## Oryza sativa OsJ_26713 (t-SNARE coiled-coil homology domain-containing protein)

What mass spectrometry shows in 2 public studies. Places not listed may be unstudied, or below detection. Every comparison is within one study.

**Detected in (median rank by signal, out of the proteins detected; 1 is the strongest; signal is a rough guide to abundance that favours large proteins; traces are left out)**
seed: no. 2200 of 6000 (1 study)
leaf: no. 4000 of 7700 (2 studies, 3100 to 5000)

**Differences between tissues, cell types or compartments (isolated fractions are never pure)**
seed vs leaf [Oryza sativa]: 3.1x higher (n=3)